**STT3A STT3 oligosaccharyltransferase complex catalytic subunit A, Chlorocebus sabaeus**

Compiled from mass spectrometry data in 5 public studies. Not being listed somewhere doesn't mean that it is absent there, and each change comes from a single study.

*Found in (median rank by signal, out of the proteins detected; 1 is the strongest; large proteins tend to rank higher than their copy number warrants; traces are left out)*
COS-7 cells | rank 1200 of 7900 (1 study)
Vero E6 cells | rank 1000 of 5100 (2 studies, 740 to 1300)
Vero E6 cells (Chlorocebus sabaeus with Severe acute respiratory syndrome coronavirus 2) | rank 1000 of 4300 (4 studies, 710 to 1700)